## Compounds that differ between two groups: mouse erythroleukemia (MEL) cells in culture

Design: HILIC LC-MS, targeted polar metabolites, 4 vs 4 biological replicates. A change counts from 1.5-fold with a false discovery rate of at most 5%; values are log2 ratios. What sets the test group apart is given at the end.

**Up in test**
metabolite,log2_ratio
Serine,+4.4
dUMP,+3.3
NADPH,+3.0
Cystathionine,+2.6
Uracil,+2.6
PRPP,+2.1
Glycineamide ribonucleotide,+2.0
Ribose 1-phosphate,+1.4
Hypotaurine,+1.3
Choline,+1.3
Cytidine,+1.1
AICAR,+1.1
Glucose,+1.0
Creatine,+0.9
Pantothenic acid,+0.9
Hydroxyproline or 5-Aminolevulinic acid,+0.9
Alanine,+0.8
Xanthine,+0.8
Aspartic acid,+0.7
myo-Inositol,+0.7
Phosphoethanolamine,+0.6
Pyridoxal,+0.6

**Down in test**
name,log2_ratio
CAR 3:0,-3.3
Sedoheptulose 7-phosphate,-1.6
Argininosuccinic acid,-1.6
Urocanic acid,-1.5
N-Acetylserine,-1.4
N-Acetylmethionine,-1.4
CAR 4:0,-1.4
N-Acetylglutamine,-1.4
Quinolinic acid,-1.3
Betaine,-1.1
3-Methyl-2-oxopentanoic acid,-1.0
Lactic acid,-1.0
CAR 2:0,-0.9
Proline,-0.9
Ornithine,-0.8
N-Acetylglutamic acid,-0.8
N-Formylmethionine,-0.8
Succinyl-CoA,-0.7
Pyruvic acid,-0.7
4-Hydroxyphenylpyruvic acid,-0.7
Fumaric acid,-0.6
Glycerol 3-phosphate,-0.6
dATP,-0.6

The comparison: 100 nM folic acid for 4 days vs 2,000 nM folic acid. Mouse erythroleukemia cells were cultured for four days in RPMI with 100 nM folic acid and compared with cells kept at 2,000 nM folic acid. Metabolites were measured by targeted HILIC LC-MS. Folate depletion starves one-carbon metabolism, which serine hydroxymethyltransferase, thymidylate synthase and purine synthesis all depend on.

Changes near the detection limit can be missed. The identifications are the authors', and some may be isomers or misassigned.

Serine and dUMP, substrates of folate-dependent enzymes, are the largest increases, and glycineamide ribonucleotide stays elevated. Propionylcarnitine (CAR 3:0) and butyrylcarnitine (CAR 4:0) drop, as do several N-acetylated amino acids. The row labelled hydroxyproline or 5-aminolevulinic acid cannot distinguish the two compounds, so it should not be read as a change in the heme precursor.